# Proteome change in human KOLF2.1J iPSCs after 21 days of neuronal differentiation (rows 1–225 of 5184)

Human KOLF2.1J induced pluripotent stem cells were differentiated into neurons for 21 days and compared with undifferentiated cells. Whole-cell proteomes were quantified by label-free data-independent acquisition mass spectrometry with FAIMS at -35 V.

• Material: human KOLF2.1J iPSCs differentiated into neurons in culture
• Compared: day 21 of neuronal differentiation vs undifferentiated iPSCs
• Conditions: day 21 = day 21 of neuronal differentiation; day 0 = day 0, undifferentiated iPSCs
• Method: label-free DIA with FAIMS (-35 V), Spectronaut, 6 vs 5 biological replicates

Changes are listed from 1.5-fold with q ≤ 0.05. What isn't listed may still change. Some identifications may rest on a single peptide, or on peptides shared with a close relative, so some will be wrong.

Of 7535 proteins tested, 2573 were higher and 2611 lower in “day 21” than in “day 0”.

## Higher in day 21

| symbol | accession | fold | q |
| --- | --- | --- | --- |
| SYT5 | O00445 | 41000x | 4e-11 |
| PLPPR1 | Q8TBJ4 | 30000x | 2e-11 |
| POU4F1 | Q01851 | 21000x | 3e-11 |
| CHRNA4 | P43681 | 20000x | 8e-14 |
| PSD2 | Q9BQI7 | 19000x | 1e-13 |
| KIAA0513 | O60268 | 15000x | 1e-13 |
| SNAP25 | P60880 | 15000x | 3e-05 |
| FBXL2 | Q9UKC9 | 11000x | 4e-10 |
| SH2D3C | Q8N5H7 | 11000x | 7e-11 |
| ACSL6 | Q9UKU0 | 7500x | 1e-10 |
| IDUA | P35475 | 6300x | 1e-10 |
| INA | Q16352 | 6200x | 3e-10 |
| PPFIA2 | O75334 | 4900x | 0.0003 |
| PCSK2 | P16519 | 3900x | 1e-09 |
| CPNE4 | Q96A23 | 3300x | 1e-09 |
| ZEB1 | P37275 | 3000x | 3e-09 |
| FRY | Q5TBA9 | 2800x | 0.0002 |
| GRIA2 | P42262 | 2300x | 3e-09 |
| KCNH2 | Q12809 | 1800x | 0.0002 |
| TRIM67 | Q6ZTA4 | 1500x | 0.0002 |
| CARMIL3 | Q8ND23 | 1500x | 0.0003 |
| KCNT2 | Q6UVM3 | 1300x | 0.0001 |
| CHD5 | Q8TDI0 | 1300x | 4e-10 |
| NEFL | P07196 | 1100x | 3e-08 |
| MAPT | I3L170 | 950x | 2e-14 |
| XKR4 | Q5GH76 | 950x | 0.002 |
| GFRA1 | P56159 | 930x | 0.003 |
| C1QTNF4 | Q9BXJ3 | 770x | 0.002 |
| FAM171B | Q6P995 | 760x | 0.001 |
| PLXNA3 | P51805 | 610x | 0.003 |
| SLIT1 | O75093 | 600x | 0.002 |
| AMER2 | Q8N7J2 | 590x | 0.003 |
| INPP1 | P49441 | 550x | 0.002 |
| PLEKHH3 | Q7Z736 | 490x | 0.0009 |
| SYNM | O15061 | 420x | 0.01 |
| PRKG2 | Q13237 | 380x | 0.001 |
| MAP7D2 | Q96T17 | 350x | 0.003 |
| SPOCK2 | Q92563 | 280x | 0.006 |
| DOC2A | Q14183 | 280x | 0.008 |
| CDH13 | P55290 | 250x | 2e-11 |
| EDIL3 | O43854 | 220x | 3e-15 |
| PRKG1 | Q13976 | 210x | 0.0004 |
| SCN3A | Q9NY46 | 200x | 0.0005 |
| SGSM2 | O43147 | 190x | 0.005 |
| DCX | O43602 | 180x | 1e-14 |
| SRCIN1 | Q9C0H9 | 170x | 0.0006 |
| TAGLN3 | Q9UI15 | 170x | 6e-13 |
| OTC | P00480 | 170x | 0.001 |
| RHOB | P62745 | 160x | 1e-09 |
| ITGA9 | Q13797 | 160x | 0.008 |
| DCLK1 | O15075 | 150x | 7e-15 |
| LGI4 | Q8N135 | 150x | 0.02 |
| NCAM1 | P13591 | 140x | 1e-12 |
| ABCG1 | P45844 | 130x | 0.01 |
| SLC4A8 | Q2Y0W8 | 130x | 0.0009 |
| DPYSL5 | Q9BPU6 | 130x | 1e-15 |

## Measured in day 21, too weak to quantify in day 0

| gene | accession | replicates detected |
| --- | --- | --- |
| REEP1 | Q9H902 | 6/6 |
| ELAVL3 | Q14576 | 6/6 |
| ELAVL4 | P26378 | 6/6 |
| SLC18A3 | Q16572 | 6/6 |
| CNRIP1 | Q96F85 | 6/6 |
| SULT4A1 | Q9BR01 | 6/6 |
| DHX58 | Q96C10 | 6/6 |
| P2RX3 | P56373 | 6/6 |
| TMEFF2 | Q9UIK5 | 6/6 |
| CCDC92 | Q53HC0 | 6/6 |
| MPP3 | Q13368 | 6/6 |
| SCD5 | Q86SK9 | 6/6 |
| TMEM132E | Q6IEE7 | 6/6 |
| DMTN | Q08495 | 6/6 |
| DNER | Q8NFT8 | 6/6 |
| SV2B | Q7L1I2 | 6/6 |
| CLVS1 | Q8IUQ0 | 6/6 |
| KCNQ2 | O43526 | 6/6 |
| GOLGA7B | Q2TAP0 | 6/6 |
| SLC1A2 | P43004 | 6/6 |
| CELF3 | Q5SZQ8 | 6/6 |
| PLPPR2 | Q96GM1 | 6/6 |
| ALDH8A1 | Q9H2A2 | 6/6 |
| TSPAN7 | P41732 | 6/6 |
| DACH1 | Q9UI36 | 6/6 |
| SLC35F3 | Q8IY50 | 5/6 |
| LY6H | O94772 | 6/6 |
| ADAP1 | O75689 | 6/6 |
| ATP2B2 | A0A2U3TZI3 | 6/6 |
| GRK5 | P34947 | 6/6 |
| CELF4 | Q9BZC1 | 6/6 |
| CNTN5 | O94779 | 6/6 |
| ME3 | Q16798 | 6/6 |
| ANKS1B | Q7Z6G8 | 6/6 |
| PTPRN2 | Q92932 | 6/6 |
| SCG3 | Q8WXD2 | 6/6 |
| CPLX2 | Q6PUV4 | 6/6 |
| HCN3 | Q9P1Z3 | 6/6 |
| CPLX1 | O14810 | 6/6 |
| GPM6A | P51674 | 6/6 |
| VASH1 | Q7L8A9 | 6/6 |
| SAMD14 | Q8IZD0 | 6/6 |
| MICU3 | Q86XE3 | 6/6 |
| TMEM121B | Q9BXQ6 | 6/6 |
| ADGRG1 | Q9Y653 | 6/6 |
| DPF3 | Q92784 | 6/6 |
| PBLD | P30039 | 6/6 |
| CDH10 | Q9Y6N8 | 6/6 |
| THSD7B | Q9C0I4 | 6/6 |
| ELAPOR1 | Q6UXG2 | 6/6 |
| ST8SIA1 | Q92185 | 6/6 |
| ADRA2A | P08913 | 6/6 |
| CACNA1B | Q00975 | 6/6 |
| GDPD5 | Q8WTR4 | 6/6 |
| MTUS2 | Q5JR59 | 6/6 |
| LRFN5 | Q96NI6 | 6/6 |

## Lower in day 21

| symbol | accession | fold | q |
| --- | --- | --- | --- |
| DNA2 | P51530 | 12000x | 4e-09 |
| AEBP2 | Q6ZN18 | 4400x | 3e-09 |
| ZNF141 | Q15928 | 1500x | 2e-09 |
| CD109 | Q6YHK3 | 1400x | 7e-07 |
| CEP128 | Q6ZU80 | 1400x | 1e-08 |
| AP1M2 | Q9Y6Q5 | 760x | 0.01 |
| SMPDL3B | Q92485 | 530x | 0.003 |
| JARID2 | Q92833 | 230x | 0.01 |
| ERI1 | Q8IV48 | 150x | 0.02 |
| EPCAM | P16422 | 150x | 3e-07 |
| KIF18A | Q8NI77 | 110x | 0.02 |
| KIF7 | Q2M1P5 | 80x | 0.04 |
| MKRN2 | Q9H000 | 79x | 0.03 |
| POU5F1 | Q01860 | 71x | 5e-08 |
| DLGAP5 | Q15398 | 67x | 6e-07 |
| GJA1 | P17302 | 59x | 2e-09 |
| CLDN6 | P56747 | 53x | 4e-10 |
| YBX3 | P16989 | 46x | 7e-14 |
| L1TD1 | Q5T7N2 | 44x | 9e-06 |
| NDC80 | O14777 | 43x | 1e-07 |
| NHERF1 | O14745 | 43x | 3e-08 |
| IQGAP1 | P46940 | 41x | 1e-13 |
| SYPL1 | Q16563 | 41x | 4e-06 |
| ARAP1 | Q96P48 | 39x | 7e-09 |
| NOTCH3 | Q9UM47 | 39x | 2e-08 |
| TATDN1 | Q6P1N9 | 37x | 3e-08 |
| DPPA4 | Q7L190 | 36x | 8e-10 |
| TJP2 | Q9UDY2 | 33x | 3e-07 |
| VRTN | Q9H8Y1 | 32x | 3e-11 |
| PLK1 | P53350 | 32x | 1e-05 |
| TK1 | P04183 | 28x | 3e-06 |
| RBM47 | A0AV96 | 27x | 0.0002 |
| DNMT3B | Q9UBC3 | 25x | 1e-05 |
| SALL2 | F5H433 | 25x | 1e-13 |
| DTL | Q9NZJ0 | 25x | 4e-06 |
| P3H3 | Q8IVL6 | 24x | 8e-07 |
| APOE | P02649 | 24x | 4e-13 |
| HSPG2 | P98160 | 23x | 6e-09 |
| CYP2S1 | Q96SQ9 | 23x | 1e-06 |
| ARHGEF16 | Q5VV41 | 23x | 1e-07 |
| STK26 | Q9P289 | 22x | 3e-10 |
| PDLIM5 | Q96HC4 | 22x | 7e-08 |
| KIF2C | Q99661 | 22x | 2e-08 |
| TLN1 | Q9Y490 | 21x | 1e-12 |
| CHAF1A | Q13111 | 21x | 7e-06 |
| SALL4 | Q9UJQ4 | 21x | 3e-11 |
| GPATCH4 | Q5T3I0 | 21x | 4e-11 |
| DHFR | P00374 | 20x | 2e-11 |
| CALD1 | E7EX44 | 20x | 7e-07 |
| KRT18 | P05783 | 20x | 9e-12 |
| PLS3 | P13797 | 20x | 1e-06 |
| ITGA6 | P23229 | 20x | 4e-06 |
| ZHX2 | Q9Y6X8 | 19x | 1e-06 |
| KRT8 | P05787 | 19x | 1e-13 |
| ZC3H15 | Q8WU90 | 19x | 1e-05 |
| PRMT2 | P55345 | 19x | 5e-09 |

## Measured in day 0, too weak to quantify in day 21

| symbol | accession | replicates detected |
| --- | --- | --- |
| RPL22L1 | Q6P5R6 | 5/5 |
| TRIP6 | Q15654 | 5/5 |
| SH3BP1 | Q9Y3L3 | 5/5 |
| COL4A1 | P02462 | 5/5 |
| F11R | Q9Y624 | 5/5 |
| PSME3IP1 | Q9GZU8 | 5/5 |
| STXBP2 | Q15833 | 5/5 |
| PMAIP1 | Q13794 | 5/5 |
| NECAP2 | Q9NVZ3 | 5/5 |
| MAP7 | Q14244 | 5/5 |
| NFYC | Q13952 | 4/5 |
| CCNA2 | P20248 | 5/5 |
| MASTL | Q96GX5 | 5/5 |
| VAMP8 | Q9BV40 | 5/5 |
| CDCA7L | Q96GN5 | 5/5 |
| LSR | M0QZL9 | 5/5 |
| SDC4 | P31431 | 5/5 |
| GSDMD | P57764 | 5/5 |
| HMOX1 | P09601 | 5/5 |
| AURKA | O14965 | 5/5 |
| DNAJB6 | A0A0J9YX62 | 5/5 |
| PNKD | Q8N490 | 5/5 |
| ERBB2 | P04626 | 5/5 |
| ARHGAP8 | P85298 | 5/5 |
| PTPN6 | P29350 | 5/5 |
| PACSIN3 | Q9UKS6 | 5/5 |
| KCTD14 | Q9BQ13 | 5/5 |
| SORBS3 | O60504 | 5/5 |
| CDCA5 | Q96FF9 | 5/5 |
| GRB7 | Q14451 | 5/5 |
| FAM124A | Q86V42 | 5/5 |
| FHOD1 | Q9Y613 | 5/5 |
| PCLAF | Q15004 | 5/5 |
| LCK | P06239 | 5/5 |
| PAGR1 | Q9BTK6 | 5/5 |
| CDC6 | Q99741 | 5/5 |
| DPPA2 | Q7Z7J5 | 5/5 |
| SPART | Q8N0X7 | 5/5 |
| ZSCAN10 | Q96SZ4 | 5/5 |
| JPH1 | Q9HDC5 | 5/5 |
| VWA1 | Q6PCB0 | 5/5 |
| DESI2 | Q9BSY9 | 5/5 |
| ZIC5 | Q96T25 | 5/5 |
| TWSG1 | Q9GZX9 | 5/5 |
| FBXO5 | Q9UKT4 | 5/5 |
| CIP2A | Q8TCG1 | 5/5 |
| CCNB1 | P14635 | 5/5 |
| CRYM | Q14894 | 5/5 |
| PLS1 | Q14651 | 5/5 |
| HDAC7 | Q8WUI4 | 5/5 |
| AEN | Q8WTP8 | 5/5 |
| OIP5 | O43482 | 5/5 |
| TRIM47 | Q96LD4 | 5/5 |
| WDR62 | O43379 | 5/5 |
| GOLPH3L | Q9H4A5 | 5/5 |
| RRP36 | Q96EU6 | 5/5 |
| CHDH | Q8NE62 | 5/5 |

By day 21, tau (MAPT), neurofilament light chain, GRIA2, CHD5 and synaptic proteins are strongly elevated. Pluripotency, epithelial and mitotic proteins (POU5F1, DPPA4, EPCAM, NDC80, KIF18A, DLGAP5) are reduced. The largest fold values reflect proteins near the detection limit in one group.